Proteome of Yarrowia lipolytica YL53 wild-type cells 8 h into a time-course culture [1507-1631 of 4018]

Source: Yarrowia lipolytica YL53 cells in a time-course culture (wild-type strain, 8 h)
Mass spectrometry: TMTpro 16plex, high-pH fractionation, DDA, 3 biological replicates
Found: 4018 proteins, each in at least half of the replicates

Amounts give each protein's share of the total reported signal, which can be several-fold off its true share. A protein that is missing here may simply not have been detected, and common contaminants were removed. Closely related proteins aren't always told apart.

{"Rank": 1507, "Id": "YALI_CBS10739_D008120.1", "Description": "Note:Similar to rpn-8 26S proteasome regulatory subunit rpn-8 (Neurospora crassa (strain ATCC 24698 / 74-OR23-1A / CBS 708.71 / DSM 1257 / FGSC 987))", "Amount (ppm)": 160}
{"Rank": 1508, "Id": "YALI_CBS10739_F003430.1", "Description": "Note:Similar to RGN Regucalcin (Gallus gallus)", "Amount (ppm)": 160}
{"Rank": 1509, "Id": "YALI_CBS10739_D009000.1", "Description": "Note:Similar to MRPL19 Large ribosomal subunit protein uL11m (Saccharomyces cerevisiae (strain ATCC 204508 / S288c))", "Amount (ppm)": 160}
{"Rank": 1510, "Id": "YALI_CBS10739_E014430.1", "Description": "Note:Protein of unknown function", "Amount (ppm)": 160}
{"Rank": 1511, "Id": "YALI_CBS10739_E007210.1", "Description": "Note:Similar to AADAC Arylacetamide deacetylase (Oryctolagus cuniculus)", "Amount (ppm)": 160}
{"Rank": 1512, "Id": "YALI_CBS10739_E003680.1", "Description": "Note:Similar to UBP3 Ubiquitin carboxyl-terminal hydrolase 3 (Saccharomyces cerevisiae (strain ATCC 204508 / S288c))", "Amount (ppm)": 160}
{"Rank": 1513, "Id": "YALI_CBS10739_C010730.1", "Description": "Note:Similar to PAL1 Protein PAL1 (Saccharomyces cerevisiae (strain ATCC 204508 / S288c))", "Amount (ppm)": 160}
{"Rank": 1514, "Id": "YALI_CBS10739_D009300.1", "Description": "Note:Protein of unknown function", "Amount (ppm)": 160}
{"Rank": 1515, "Id": "YALI_CBS10739_D005550.1", "Description": "Note:Similar to GIR2 Protein GIR2 (Saccharomyces cerevisiae (strain ATCC 204508 / S288c))", "Amount (ppm)": 160}
{"Rank": 1516, "Id": "YALI_CBS10739_F001070.1", "Description": "Note:Similar to mug89 Phospholipid-transporting ATPase accessory subunit mug89 (Schizosaccharomyces pombe (strain 972 / ATCC 24843))", "Amount (ppm)": 160}
{"Rank": 1517, "Id": "YALI_CBS10739_C004660.1", "Description": "Note:Similar to ERG11 Lanosterol 14-alpha demethylase CYP51 (Saccharomyces cerevisiae (strain ATCC 204508 / S288c))", "Amount (ppm)": 160}
{"Rank": 1518, "Id": "YALI_CBS10739_D010850.1", "Description": "Note:Similar to mug134 mRNA stability protein mug134 (Schizosaccharomyces pombe (strain 972 / ATCC 24843))", "Amount (ppm)": 160}
{"Rank": 1519, "Id": "YALI_CBS10739_C007280.1", "Description": "Note:Similar to BRX1 Ribosome biogenesis protein BRX1 (Saccharomyces cerevisiae (strain ATCC 204508 / S288c))", "Amount (ppm)": 160}
{"Rank": 1520, "Id": "YALI_CBS10739_E008950.1", "Description": "Note:Similar to GCD1 Translation initiation factor eIF2B subunit gamma (Saccharomyces cerevisiae (strain ATCC 204508 / S288c))", "Amount (ppm)": 160}
{"Rank": 1521, "Id": "YALI_CBS10739_C005740.1", "Description": "Note:Similar to MET16 Phosphoadenosine phosphosulfate reductase (Saccharomyces cerevisiae (strain ATCC 204508 / S288c))", "Amount (ppm)": 160}
{"Rank": 1522, "Id": "YALI_CBS10739_E000960.1", "Description": "Note:Similar to UTP11 U3 small nucleolar RNA-associated protein 11 (Saccharomyces cerevisiae (strain AWRI1631))", "Amount (ppm)": 160}
{"Rank": 1523, "Id": "ATP23", "Description": "Note:Similar to ATP23 Mitochondrial inner membrane protease ATP23 (Yarrowia lipolytica (strain CLIB 122 / E 150))", "Amount (ppm)": 160}
{"Rank": 1524, "Id": "YALI_CBS10739_F001680.1", "Description": "Note:Protein of unknown function", "Amount (ppm)": 160}
{"Rank": 1525, "Id": "YALI_CBS10739_A006870.1", "Description": "Note:Protein of unknown function", "Amount (ppm)": 160}
{"Rank": 1526, "Id": "YALI_CBS10739_E013310.1", "Description": "Note:Similar to nhp2 H/ACA ribonucleoprotein complex subunit nhp2 (Schizosaccharomyces pombe (strain 972 / ATCC 24843))", "Amount (ppm)": 160}
{"Rank": 1527, "Id": "YALI_CBS10739_A001880.1", "Description": "Note:Similar to CSL4 Exosome complex component CSL4 (Saccharomyces cerevisiae (strain ATCC 204508 / S288c))", "Amount (ppm)": 160}
{"Rank": 1528, "Id": "YALI_CBS10739_C001080.1", "Description": "Note:Protein of unknown function", "Amount (ppm)": 160}
{"Rank": 1529, "Id": "RYL1", "Description": "Note:Similar to RYL1 Ras-like GTP-binding protein RYL1 (Yarrowia lipolytica (strain CLIB 122 / E 150))", "Amount (ppm)": 160}
{"Rank": 1530, "Id": "YALI_CBS10739_F002800.1", "Description": "Note:Similar to HSE1 Class E vacuolar protein-sorting machinery protein HSE1 (Yarrowia lipolytica (strain CLIB 122 / E 150))", "Amount (ppm)": 160}
{"Rank": 1531, "Id": "YALI_CBS10739_C007480.1", "Description": "Note:Similar to CRYZ Quinone oxidoreductase (Lama guanicoe)", "Amount (ppm)": 160}
{"Rank": 1532, "Id": "YALI_CBS10739_B003690.1", "Description": "Note:Similar to sed5 Integral membrane protein sed5 (Schizosaccharomyces pombe (strain 972 / ATCC 24843))", "Amount (ppm)": 160}
{"Rank": 1533, "Id": "YALI_CBS10739_D006320.1", "Description": "Note:Similar to SPAC167.05 Uncharacterized protein C167.05 (Schizosaccharomyces pombe (strain 972 / ATCC 24843))", "Amount (ppm)": 160}
{"Rank": 1534, "Id": "COQ1", "Description": "Note:Similar to COQ1 Probable hexaprenyl pyrophosphate synthase, mitochondrial (Yarrowia lipolytica (strain CLIB 122 / E 150))", "Amount (ppm)": 160}
{"Rank": 1535, "Id": "YALI_CBS10739_C004440.1", "Description": "Note:Protein of unknown function", "Amount (ppm)": 150}
{"Rank": 1536, "Id": "YALI_CBS10739_A001030.1", "Description": "Note:Similar to MRPL27 Large ribosomal subunit protein mL41 (Saccharomyces cerevisiae (strain ATCC 204508 / S288c))", "Amount (ppm)": 150}
{"Rank": 1537, "Id": "YALI_CBS10739_E007520.1", "Description": "Note:Similar to HMT1 Protein arginine N-methyltransferase 1 (Saccharomyces cerevisiae (strain ATCC 204508 / S288c))", "Amount (ppm)": 150}
{"Rank": 1538, "Id": "NOP16", "Description": "Note:Similar to NOP16 Nucleolar protein 16 (Yarrowia lipolytica (strain CLIB 122 / E 150))", "Amount (ppm)": 150}
{"Rank": 1539, "Id": "YALI_CBS10739_A004140.1", "Description": "Note:Similar to SKI2 Antiviral helicase SKI2 (Saccharomyces cerevisiae (strain ATCC 204508 / S288c))", "Amount (ppm)": 150}
{"Rank": 1540, "Id": "YALI_CBS10739_D010180.1", "Description": "Note:Protein of unknown function", "Amount (ppm)": 150}
{"Rank": 1541, "Id": "YALI_CBS10739_E002670.1", "Description": "Note:Similar to CCL7 Probable CoA ligase CCL7 (Humulus lupulus)", "Amount (ppm)": 150}
{"Rank": 1542, "Id": "YALI_CBS10739_E012000.1", "Description": "Note:Similar to vps45 Vacuolar protein sorting-associated protein 45 (Schizosaccharomyces pombe (strain 972 / ATCC 24843))", "Amount (ppm)": 150}
{"Rank": 1543, "Id": "YALI_CBS10739_E014810.1", "Description": "Note:Similar to RCF2 Respiratory supercomplex factor 2, mitochondrial (Saccharomyces cerevisiae (strain ATCC 204508 / S288c))", "Amount (ppm)": 150}
{"Rank": 1544, "Id": "YALI_CBS10739_E011580.1", "Description": "Note:Similar to nuo20.9 NADH-ubiquinone oxidoreductase 20.9 kDa subunit (Neurospora crassa (strain ATCC 24698 / 74-OR23-1A / CBS 708.71 / DSM 1257 / FGSC 987))", "Amount (ppm)": 150}
{"Rank": 1545, "Id": "YALI_CBS10739_D004450.1", "Description": "Note:Similar to sepA Cytokinesis protein sepA (Emericella nidulans (strain FGSC A4 / ATCC 38163 / CBS 112.46 / NRRL 194 / M139))", "Amount (ppm)": 150}
{"Rank": 1546, "Id": "YALI_CBS10739_F007820.1", "Description": "Note:Similar to DUT1 Deoxyuridine 5'-triphosphate nucleotidohydrolase (Yarrowia lipolytica (strain CLIB 122 / E 150))", "Amount (ppm)": 150}
{"Rank": 1547, "Id": "YALI_CBS10739_A001100.1", "Description": "Note:Similar to MRPS12 Small ribosomal subunit protein uS12m (Saccharomyces cerevisiae (strain ATCC 204508 / S288c))", "Amount (ppm)": 150}
{"Rank": 1548, "Id": "YALI_CBS10739_B002390.1", "Description": "Note:Similar to PUS1 tRNA pseudouridine synthase 1 (Yarrowia lipolytica (strain CLIB 122 / E 150))", "Amount (ppm)": 150}
{"Rank": 1549, "Id": "YALI_CBS10739_C002400.1", "Description": "Note:Similar to ENB1 Siderophore iron transporter ENB1 (Saccharomyces cerevisiae (strain ATCC 204508 / S288c))", "Amount (ppm)": 150}
{"Rank": 1550, "Id": "YALI_CBS10739_C001370.1", "Description": "", "Amount (ppm)": 150}
{"Rank": 1551, "Id": "YALI_CBS10739_F008910.1", "Description": "Note:Similar to PRE4 Proteasome subunit beta type-7 (Saccharomyces cerevisiae (strain ATCC 204508 / S288c))", "Amount (ppm)": 150}
{"Rank": 1552, "Id": "YALI_CBS10739_E015090.1", "Description": "Note:Similar to AN10108 Uncharacterized protein AN0679 (Emericella nidulans (strain FGSC A4 / ATCC 38163 / CBS 112.46 / NRRL 194 / M139))", "Amount (ppm)": 150}
{"Rank": 1553, "Id": "YALI_CBS10739_A000370.1", "Description": "Note:Similar to YND1 Golgi apyrase (Saccharomyces cerevisiae (strain ATCC 204508 / S288c))", "Amount (ppm)": 150}
{"Rank": 1554, "Id": "YALI_CBS10739_F008670.1", "Description": "Note:Similar to UTP13 U3 small nucleolar RNA-associated protein 13 (Saccharomyces cerevisiae (strain ATCC 204508 / S288c))", "Amount (ppm)": 150}
{"Rank": 1555, "Id": "YALI_CBS10739_B005010.1", "Description": "Note:Similar to ywrD Glutathione hydrolase-like YwrD proenzyme (Bacillus subtilis (strain 168))", "Amount (ppm)": 150}
{"Rank": 1556, "Id": "YALI_CBS10739_B003810.1", "Description": "Note:Similar to ESF1 Pre-rRNA-processing protein ESF1 (Eremothecium gossypii (strain ATCC 10895 / CBS 109.51 / FGSC 9923 / NRRL Y-1056))", "Amount (ppm)": 150}
{"Rank": 1557, "Id": "YALI_CBS10739_B000300.1", "Description": "Note:Similar to SPBC3D6.06c Ribose-phosphate pyrophosphokinase 5 (Schizosaccharomyces pombe (strain 972 / ATCC 24843))", "Amount (ppm)": 150}
{"Rank": 1558, "Id": "YALI_CBS10739_D009970.1", "Description": "Note:Similar to TIM54 Mitochondrial import inner membrane translocase subunit TIM54 (Yarrowia lipolytica (strain CLIB 122 / E 150))", "Amount (ppm)": 150}
{"Rank": 1559, "Id": "YALI_CBS10739_E010600.1", "Description": "Note:Similar to CYP52A3-A Cytochrome P450 52A3-A (Candida maltosa)", "Amount (ppm)": 150}
{"Rank": 1560, "Id": "YALI_CBS10739_D005640.1", "Description": "Note:Similar to RVS167 Regulator of cytoskeleton and endocytosis RVS167 (Candida albicans (strain SC5314 / ATCC MYA-2876))", "Amount (ppm)": 150}
{"Rank": 1561, "Id": "YALI_CBS10739_E008080.1", "Description": "Note:Similar to YPL113C Putative 2-hydroxyacid dehydrogenase YPL113C (Saccharomyces cerevisiae (strain ATCC 204508 / S288c))", "Amount (ppm)": 150}
{"Rank": 1562, "Id": "YALI_CBS10739_A003850.1", "Description": "Note:Similar to SSF2 Ribosome biogenesis protein SSF2 (Saccharomyces cerevisiae (strain ATCC 204508 / S288c))", "Amount (ppm)": 150}
{"Rank": 1563, "Id": "GET3", "Description": "Note:Similar to GET3 ATPase GET3 (Yarrowia lipolytica (strain CLIB 122 / E 150))", "Amount (ppm)": 150}
{"Rank": 1564, "Id": "YALI_CBS10739_B000620.1", "Description": "Note:Similar to MDR1 GTPase-activating protein GYP2 (Saccharomyces cerevisiae (strain ATCC 204508 / S288c))", "Amount (ppm)": 150}
{"Rank": 1565, "Id": "YALI_CBS10739_E008850.1", "Description": "Note:Protein of unknown function", "Amount (ppm)": 150}
{"Rank": 1566, "Id": "YALI_CBS10739_C000300.1", "Description": "", "Amount (ppm)": 150}
{"Rank": 1567, "Id": "YALI_CBS10739_D002420.1", "Description": "Note:Protein of unknown function", "Amount (ppm)": 150}
{"Rank": 1568, "Id": "YALI_CBS10739_F003390.1", "Description": "Note:Similar to ubx2 UBX domain-containing protein 2 (Schizosaccharomyces pombe (strain 972 / ATCC 24843))", "Amount (ppm)": 150}
{"Rank": 1569, "Id": "YALI_CBS10739_E013700.1", "Description": "Note:Similar to SEC3 Exocyst complex component SEC3 (Saccharomyces cerevisiae (strain ATCC 204508 / S288c))", "Amount (ppm)": 150}
{"Rank": 1570, "Id": "YALI_CBS10739_F008180.1", "Description": "Note:Similar to SPAC23C11.06c Uncharacterized protein C23C11.06c (Schizosaccharomyces pombe (strain 972 / ATCC 24843))", "Amount (ppm)": 150}
{"Rank": 1571, "Id": "YALI_CBS10739_C007430.1", "Description": "Note:Similar to MRD1 Multiple RNA-binding domain-containing protein 1 (Yarrowia lipolytica (strain CLIB 122 / E 150))", "Amount (ppm)": 150}
{"Rank": 1572, "Id": "YALI_CBS10739_C007650.1", "Description": "Note:Similar to RPP1B Large ribosomal subunit protein P1B (Candida albicans)", "Amount (ppm)": 150}
{"Rank": 1573, "Id": "YALI_CBS10739_F007940.1", "Description": "Note:Protein of unknown function", "Amount (ppm)": 150}
{"Rank": 1574, "Id": "YALI_CBS10739_E016890.1", "Description": "Note:Similar to fabG 3-oxoacyl-[acyl-carrier-protein] reductase FabG (Chlamydia trachomatis serovar D (strain ATCC VR-885 / DSM 19411 / UW-3/Cx))", "Amount (ppm)": 150}
{"Rank": 1575, "Id": "RRP3", "Description": "Note:Similar to RRP3 ATP-dependent rRNA helicase RRP3 (Yarrowia lipolytica (strain CLIB 122 / E 150))", "Amount (ppm)": 150}
{"Rank": 1576, "Id": "YALI_CBS10739_C003140.1", "Description": "Note:Similar to MRPS17 Small ribosomal subunit protein uS17m (Saccharomyces cerevisiae (strain ATCC 204508 / S288c))", "Amount (ppm)": 150}
{"Rank": 1577, "Id": "DUS3", "Description": "Note:Similar to DUS3 tRNA-dihydrouridine(47) synthase", "Amount (ppm)": 150}
{"Rank": 1578, "Id": "YALI_CBS10739_D007070.1", "Description": "Note:Similar to SPCC757.05c Peptidase M20 domain-containing protein C757.05c (Schizosaccharomyces pombe (strain 972 / ATCC 24843))", "Amount (ppm)": 150}
{"Rank": 1579, "Id": "YALI_CBS10739_E011320.1", "Description": "Note:Similar to COQ11 MIOREX complex component 2 (Saccharomyces cerevisiae (strain ATCC 204508 / S288c))", "Amount (ppm)": 150}
{"Rank": 1580, "Id": "YALI_CBS10739_C000130.1", "Description": "Note:Similar to YJR096W Uncharacterized oxidoreductase YJR096W (Saccharomyces cerevisiae (strain ATCC 204508 / S288c))", "Amount (ppm)": 150}
{"Rank": 1581, "Id": "YALI_CBS10739_C001670.1", "Description": "Note:Similar to ENP1 Essential nuclear protein 1 (Saccharomyces cerevisiae (strain ATCC 204508 / S288c))", "Amount (ppm)": 150}
{"Rank": 1582, "Id": "YALI_CBS10739_B004890.1", "Description": "Note:Similar to CTR1 Copper transport protein CTR1 (Candida albicans (strain SC5314 / ATCC MYA-2876))", "Amount (ppm)": 150}
{"Rank": 1583, "Id": "YALI_CBS10739_D009470.1", "Description": "Note:Similar to YALI0D23243g Eukaryotic translation initiation factor 3 subunit K (Yarrowia lipolytica (strain CLIB 122 / E 150))", "Amount (ppm)": 150}
{"Rank": 1584, "Id": "YALI_CBS10739_E017550.1", "Description": "Note:Similar to RIO2 Serine/threonine-protein kinase RIO2 (Saccharomyces cerevisiae (strain ATCC 204508 / S288c))", "Amount (ppm)": 150}
{"Rank": 1585, "Id": "YALI_CBS10739_A005920.1", "Description": "Note:Similar to EXOC2 Exocyst complex component 2 (Homo sapiens)", "Amount (ppm)": 150}
{"Rank": 1586, "Id": "YALI_CBS10739_E003760.1", "Description": "Note:Similar to crf2-1 Chromatin-remodeling ATPase INO80 (Neurospora crassa (strain ATCC 24698 / 74-OR23-1A / CBS 708.71 / DSM 1257 / FGSC 987))", "Amount (ppm)": 150}
{"Rank": 1587, "Id": "YALI_CBS10739_E002820.1", "Description": "Note:Protein of unknown function", "Amount (ppm)": 150}
{"Rank": 1588, "Id": "YALI_CBS10739_C006030.1", "Description": "Note:Similar to PRF1 Prefoldin subunit 3 (Elsinoe fawcettii)", "Amount (ppm)": 150}
{"Rank": 1589, "Id": "DRS1", "Description": "Note:Similar to DRS1 ATP-dependent RNA helicase DRS1 (Yarrowia lipolytica (strain CLIB 122 / E 150))", "Amount (ppm)": 150}
{"Rank": 1590, "Id": "YALI_CBS10739_C005550.1", "Description": "Note:Similar to IRA2 Inhibitory regulator protein IRA2 (Saccharomyces cerevisiae (strain ATCC 204508 / S288c))", "Amount (ppm)": 150}
{"Rank": 1591, "Id": "YALI_CBS10739_B000400.1", "Description": "Note:Similar to SPCC1450.12 PX domain-containing protein C1450.12 (Schizosaccharomyces pombe (strain 972 / ATCC 24843))", "Amount (ppm)": 150}
{"Rank": 1592, "Id": "YALI_CBS10739_F007260.1", "Description": "Note:Similar to MNN11 Probable alpha-1,6-mannosyltransferase MNN11 (Saccharomyces cerevisiae (strain ATCC 204508 / S288c))", "Amount (ppm)": 150}
{"Rank": 1593, "Id": "CMC4", "Description": "Note:Similar to CMC4 Cx9C motif-containing protein 4, mitochondrial (Yarrowia lipolytica (strain CLIB 122 / E 150))", "Amount (ppm)": 150}
{"Rank": 1594, "Id": "MRPL4", "Description": "Note:Similar to MRPL4 Large ribosomal subunit protein uL29m (Yarrowia lipolytica (strain CLIB 122 / E 150))", "Amount (ppm)": 150}
{"Rank": 1595, "Id": "YALI_CBS10739_B005310.1", "Description": "Note:Similar to MHO1 MEMO1 family protein MHO1 (Saccharomyces cerevisiae (strain ATCC 204508 / S288c))", "Amount (ppm)": 150}
{"Rank": 1596, "Id": "YALI_CBS10739_F000600.1", "Description": "Note:Similar to KLLA0D04334g UPF0495 protein KLLA0D04334g (Kluyveromyces lactis (strain ATCC 8585 / CBS 2359 / DSM 70799 / NBRC 1267 / NRRL Y-1140 / WM37))", "Amount (ppm)": 150}
{"Rank": 1597, "Id": "YALI_CBS10739_D003590.1", "Description": "Note:Protein of unknown function", "Amount (ppm)": 150}
{"Rank": 1598, "Id": "YALI_CBS10739_D004800.1", "Description": "Note:Similar to GRP2 Putative NADPH-dependent methylglyoxal reductase GRP2 (Candida albicans (strain SC5314 / ATCC MYA-2876))", "Amount (ppm)": 150}
{"Rank": 1599, "Id": "YALI_CBS10739_A001320.1", "Description": "Note:Similar to NOP13 Nucleolar protein 13 (Saccharomyces cerevisiae (strain ATCC 204508 / S288c))", "Amount (ppm)": 150}
{"Rank": 1600, "Id": "YALI_CBS10739_D001970.1", "Description": "Note:Protein of unknown function", "Amount (ppm)": 150}
{"Rank": 1601, "Id": "YALI_CBS10739_A000250.1", "Description": "Note:Similar to TAE1 Alpha N-terminal protein methyltransferase 1 (Saccharomyces cerevisiae (strain ATCC 204508 / S288c))", "Amount (ppm)": 150}
{"Rank": 1602, "Id": "YALI_CBS10739_B004650.1", "Description": "Note:Similar to PST3 NAD(P)H quinone oxidoreductase PST3 (Candida albicans (strain SC5314 / ATCC MYA-2876))", "Amount (ppm)": 150}
{"Rank": 1603, "Id": "YALI_CBS10739_D009640.1", "Description": "Note:Similar to POM33 Pore membrane protein of 33 kDa (Saccharomyces cerevisiae (strain ATCC 204508 / S288c))", "Amount (ppm)": 150}
{"Rank": 1604, "Id": "YALI_CBS10739_F009820.1", "Description": "Note:Similar to DRS2 Phospholipid-transporting ATPase DRS2 (Saccharomyces cerevisiae (strain ATCC 204508 / S288c))", "Amount (ppm)": 150}
{"Rank": 1605, "Id": "YALI_CBS10739_E016830.1", "Description": "Note:Similar to fc-sdr Short-chain dehydrogenase/reductase (Phomopsis amygdali)", "Amount (ppm)": 140}
{"Rank": 1606, "Id": "YALI_CBS10739_E012630.1", "Description": "", "Amount (ppm)": 140}
{"Rank": 1607, "Id": "YALI_CBS10739_D003270.1", "Description": "Note:Protein of unknown function", "Amount (ppm)": 140}
{"Rank": 1608, "Id": "YALI_CBS10739_B005560.1", "Description": "Note:Similar to YHR112C Uncharacterized trans-sulfuration enzyme YHR112C (Saccharomyces cerevisiae (strain ATCC 204508 / S288c))", "Amount (ppm)": 140}
{"Rank": 1609, "Id": "YALI_CBS10739_B002080.1", "Description": "Note:Similar to RPE1 Ribulose-phosphate 3-epimerase (Saccharomyces cerevisiae (strain ATCC 204508 / S288c))", "Amount (ppm)": 140}
{"Rank": 1610, "Id": "YALI_CBS10739_D000420.1", "Description": "Note:Similar to rho1 GTP-binding protein rho1 (Schizosaccharomyces pombe (strain 972 / ATCC 24843))", "Amount (ppm)": 140}
{"Rank": 1611, "Id": "YALI_CBS10739_E008510.1", "Description": "Note:Protein of unknown function", "Amount (ppm)": 140}
{"Rank": 1612, "Id": "YALI_CBS10739_C006140.1", "Description": "Note:Similar to SPBC25H2.15 Probable 20S rRNA accumulation protein 4 (Schizosaccharomyces pombe (strain 972 / ATCC 24843))", "Amount (ppm)": 140}
{"Rank": 1613, "Id": "YALI_CBS10739_E011390.1", "Description": "Note:Similar to BUD6 Bud site selection protein 6 (Saccharomyces cerevisiae (strain ATCC 204508 / S288c))", "Amount (ppm)": 140}
{"Rank": 1614, "Id": "YALI_CBS10739_A002770.1", "Description": "Note:Similar to SIP3 Membrane-anchored lipid-binding protein SIP3 (Saccharomyces cerevisiae (strain ATCC 204508 / S288c))", "Amount (ppm)": 140}
{"Rank": 1615, "Id": "YALI_CBS10739_E004590.1", "Description": "Note:Similar to MRPL51 Large ribosomal subunit protein mL43 (Eremothecium gossypii (strain ATCC 10895 / CBS 109.51 / FGSC 9923 / NRRL Y-1056))", "Amount (ppm)": 140}
{"Rank": 1616, "Id": "YALI_CBS10739_A005430.1", "Description": "Note:Protein of unknown function", "Amount (ppm)": 140}
{"Rank": 1617, "Id": "YALI_CBS10739_E007250.1", "Description": "Note:Similar to CDC11 Cell division control protein 11 (Saccharomyces cerevisiae (strain ATCC 204508 / S288c))", "Amount (ppm)": 140}
{"Rank": 1618, "Id": "YALI_CBS10739_C004560.1", "Description": "Note:Similar to ECM38 Glutathione hydrolase proenzyme (Saccharomyces cerevisiae (strain ATCC 204508 / S288c))", "Amount (ppm)": 140}
{"Rank": 1619, "Id": "YALI_CBS10739_A004400.1", "Description": "Note:Similar to SPAC57A7.05 Uncharacterized protein C57A7.05 (Schizosaccharomyces pombe (strain 972 / ATCC 24843))", "Amount (ppm)": 140}
{"Rank": 1620, "Id": "YALI_CBS10739_A002420.1", "Description": "Note:Similar to HER1 HMG2-induced ER-remodeling protein 1 (Saccharomyces cerevisiae (strain ATCC 204508 / S288c))", "Amount (ppm)": 140}
{"Rank": 1621, "Id": "YALI_CBS10739_F007950.1", "Description": "Note:Similar to SPBC1347.09 Uncharacterized methyltransferase C1347.09 (Schizosaccharomyces pombe (strain 972 / ATCC 24843))", "Amount (ppm)": 140}
{"Rank": 1622, "Id": "YALI_CBS10739_F005250.1", "Description": "Note:Similar to scw1 Cell wall integrity protein scw1 (Schizosaccharomyces pombe (strain 972 / ATCC 24843))", "Amount (ppm)": 140}
{"Rank": 1623, "Id": "YALI_CBS10739_D007850.1", "Description": "Note:Similar to ERG4 Delta(24(24(1)))-sterol reductase (Candida albicans (strain SC5314 / ATCC MYA-2876))", "Amount (ppm)": 140}
{"Rank": 1624, "Id": "YALI_CBS10739_C011820.1", "Description": "Note:Similar to UBC9 SUMO-conjugating enzyme UBC9 (Saccharomyces cerevisiae (strain ATCC 204508 / S288c))", "Amount (ppm)": 140}
{"Rank": 1625, "Id": "YALI_CBS10739_D000330.1", "Description": "Note:Similar to aatA Aspartate/prephenate aminotransferase (Nitrosomonas europaea (strain ATCC 19718 / CIP 103999 / KCTC 2705 / NBRC 14298))", "Amount (ppm)": 140}
{"Rank": 1626, "Id": "YALI_CBS10739_E004410.1", "Description": "Note:Similar to YGR266W Uncharacterized protein YGR266W (Saccharomyces cerevisiae (strain ATCC 204508 / S288c))", "Amount (ppm)": 140}
{"Rank": 1627, "Id": "YALI_CBS10739_D006770.1", "Description": "Note:Similar to cka Casein kinase II subunit alpha (Neurospora crassa (strain ATCC 24698 / 74-OR23-1A / CBS 708.71 / DSM 1257 / FGSC 987))", "Amount (ppm)": 140}
{"Rank": 1628, "Id": "MRI1", "Description": "Note:Similar to MRI1 Methylthioribose-1-phosphate isomerase (Yarrowia lipolytica (strain CLIB 122 / E 150))", "Amount (ppm)": 140}
{"Rank": 1629, "Id": "YALI_CBS10739_C004920.1", "Description": "Note:Similar to TDA3 Putative oxidoreductase TDA3 (Saccharomyces cerevisiae (strain ATCC 204508 / S288c))", "Amount (ppm)": 140}
{"Rank": 1630, "Id": "YALI_CBS10739_E003560.1", "Description": "Note:Similar to ltv1 Protein LTV1 (Schizosaccharomyces pombe (strain 972 / ATCC 24843))", "Amount (ppm)": 140}
{"Rank": 1631, "Id": "YALI_CBS10739_C008140.1", "Description": "Note:Similar to PAA1 Polyamine N-acetyltransferase 1 (Saccharomyces cerevisiae (strain ATCC 204508 / S288c))", "Amount (ppm)": 140}